CHLRE_10g450400v5, NADH:ubiquinone oxidoreductase 24 kD subunit, Chlamydomonas reinhardtii

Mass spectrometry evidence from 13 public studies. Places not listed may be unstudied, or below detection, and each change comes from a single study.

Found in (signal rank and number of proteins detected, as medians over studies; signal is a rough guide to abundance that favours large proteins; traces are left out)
• cultured cells: no. 820 of 2600 (11 studies, middle half 630 to 840)

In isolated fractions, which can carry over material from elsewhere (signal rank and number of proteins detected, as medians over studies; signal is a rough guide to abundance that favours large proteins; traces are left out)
• cultured cells, thylakoid membranes: no. 160 of 1300 (1 study)
• cultured cells, thylakoids: no. 530 of 2200 (1 study)